Arabidopsis thaliana RDM4 RNA-directed DNA methylation 4 [Q8GYP3]

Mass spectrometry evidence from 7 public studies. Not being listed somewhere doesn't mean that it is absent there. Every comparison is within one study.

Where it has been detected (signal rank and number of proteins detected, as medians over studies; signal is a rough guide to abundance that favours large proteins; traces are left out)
  root	rank 3600 of 7800 (2 studies, 3500 to 3600)
  seedling	rank 3200 of 6000 (2 studies, 2700 to 3700)
  whole plant	rank 4500 of 10000 (1 study)

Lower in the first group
  nitrogen starvation vs control with nitrogen, in atg5 knockout — Arabidopsis thaliana plants — 4.6x (n=4)

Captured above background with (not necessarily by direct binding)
  NRPD1-3xFLAG pull-down vs nrpd1-3 mutant without tag — anti-FLAG pull-downs from flowers of Arabidopsis thaliana — quantified only in NRPD1 WT (n=3)